Effect of low-dose ZL006 on rat cerebral cortex metabolites in a post-stroke depression model (positive-mode LC-MS)

ZL006 is a small molecule that blocks the binding of neuronal nitric oxide synthase to the scaffold protein PSD-95. This limits nitric oxide production triggered by NMDA receptor activity without blocking the receptor itself. Rats given a stroke (middle cerebral artery occlusion) plus three weeks of unpredictable mild stress and social isolation received 10 mg/kg ZL006 intraperitoneally or vehicle. Cortex was then analysed by untargeted LC-MS in positive ion mode.

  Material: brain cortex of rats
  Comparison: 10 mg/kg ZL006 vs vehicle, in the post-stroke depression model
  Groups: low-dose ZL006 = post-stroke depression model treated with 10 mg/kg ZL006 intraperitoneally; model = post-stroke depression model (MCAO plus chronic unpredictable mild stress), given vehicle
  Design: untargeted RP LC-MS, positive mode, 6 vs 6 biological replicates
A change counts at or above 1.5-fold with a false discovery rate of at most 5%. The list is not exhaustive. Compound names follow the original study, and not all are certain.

Of 117 compounds tested, 5 were higher and 6 lower in “low-dose ZL006” than in “model”.

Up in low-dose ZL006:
  Indole-3-acrylic acid — 12×
  Phosphocreatine — 3.6×
  Spermidine — 3.2×
  Chenodeoxycholic acid — 2.2×
  cAMP — 1.5×

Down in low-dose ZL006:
  7alpha-Hydroxycholest-4-en-3-one — 3.3×
  Guanine — 3×
  Cortisone — 3×
  Tripalmitin — 2.6×
  Desmosterol — 2.4×
  Tryptophan — 1.5×

Indole-3-acrylic acid, a tryptophan metabolite made largely by gut bacteria, shows the strongest rise, and phosphocreatine and spermidine also increase. 7alpha-hydroxycholest-4-en-3-one falls and chenodeoxycholic acid rises, the reverse of their shifts in the model relative to sham. Cortisone is lower with treatment.